Title: ATP-dependent dethiobiotin synthetase BioD 2 (bioD2) in Escherichia coli

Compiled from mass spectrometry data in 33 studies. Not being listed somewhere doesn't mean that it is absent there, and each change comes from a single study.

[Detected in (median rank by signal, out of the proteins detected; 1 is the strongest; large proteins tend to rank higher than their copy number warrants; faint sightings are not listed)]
* cultured cells (Escherichia coli with Escherichia phage hildybeyeler) [#700 of 2400 (1 study)]
* biofilm [#720 of 2400 (1 study)]
* cultured cells (Escherichia coli with Eggerthella lenta) [#530 of 1300 (1 study)]
* cultured cells [#880 of 2000 (22 studies, middle half 610 to 1100)]
* cultured cells (Escherichia coli with Escherichia virus T7) [#1600 of 2700 (1 study)]

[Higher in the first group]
* early stationary phase vs exponential phase, in Escherichia coli K-12 DH5α cells grown in M9LB medium: 5.7x (n=3)
* nitroxoline-resistant mutant M7 vs wild type, in Escherichia coli ATCC 25922 grown to early stationary phase in Mueller-Hinton broth: 1.5x (n=4)
* nitroxoline-resistant mutant M10 vs wild type, in Escherichia coli ATCC 25922 grown to early stationary phase in Mueller-Hinton broth: 1.6x (n=4)
* tolC ybjP double deletion vs wild type, exponential phase, in Escherichia coli BW25113 cells grown in Mueller Hinton broth, exponential phase: 2.2x (n=3)

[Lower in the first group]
* L31 deletion vs wild type, in Escherichia coli K-12 MG1655 cells: 3.3x (n=3)
* CP4-57 prophage deletion vs wild type, both with pMW118 vector, in Escherichia coli BW25113 cultures carrying the pMW118 vector: 3.2x (n=3)
* editing-deficient IleRS vs wild-type IleRS, both with clpB deletion and valine added, in Escherichia coli K-12 cells: 1.6x (n=4)
* editing-deficient IleRS vs wild-type IleRS, both with clpB deletion and norvaline added, in Escherichia coli K-12 cells: 1.9x (n=4)
* valine added vs no addition, editing-deficient IleRS with clpB deletion, in Escherichia coli K-12 cells: 2.1x (n=4)
* norvaline added vs no addition, editing-deficient IleRS with clpB deletion, in Escherichia coli K-12 cells: 2.6x (n=4); this study has 2 more such comparisons
* aerobic vs anaerobic growth, wild type, in uropathogenic Escherichia coli CFT073 cells grown in MOPS glucose minimal medium: 37x (n=3)
* aerobic vs anaerobic growth, wild type, in Escherichia coli K-12 MG1655 cells grown in MOPS glucose minimal medium: 31x (n=3)
* exponential phase vs lag phase, in Escherichia coli K-12 DH5α cells grown in M9LB medium: 1.5x (n=3)
* lon E240K suppressor vs rnpA49 parent, both at 30 C, in Escherichia coli K-12 MG1655 cultures: 1.5x (n=2)
* lon E240K suppressor vs rnpA49 parent, both at 40 C, in Escherichia coli K-12 MG1655 cultures: 1.9x (n=2)
* 5x rnpA49 amplification vs rnpA49 parent, both at 30 C, in Escherichia coli K-12 MG1655 cultures: 2.7x (n=2)
* 5x rnpA49 amplification vs rnpA49 parent, both at 40 C, in Escherichia coli K-12 MG1655 cultures: 3.1x (n=2)
* 2,2'-dipyridyl (iron chelation) vs no chelator, in tusA deletion, in Escherichia coli BW25113 cells grown anaerobically in LB with nitrate: 1.5x (n=3)
* Resc4 expression vs natural metC expression, in soluble fraction of E. coli delta metC cells grown in minimal medium to stationary phase: quantified only in metC soluble (n=3)

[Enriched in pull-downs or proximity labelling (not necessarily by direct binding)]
* probe A-PM-P2 50 µM vs DMSO, in probe-labelled Escherichia coli K-12 cells, avidin pull-down: 3.1x (n=4)
* PL8 probe enrichment vs DMSO, in probe-labelled proteins enriched from live Escherichia coli K12 ΔpdxJ cells: 2.5x (n=3)

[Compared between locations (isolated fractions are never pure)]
* Tris/Triton X-100-soluble fraction vs Tris-soluble fraction, in Escherichia coli K-12 MG1655 cells grown in LB to early stationary phase: quantified only in Triton-soluble (n=3)
* outer membrane vesicles vs parent whole bacteria, in Escherichia coli cultured cells: 22x higher (n=3)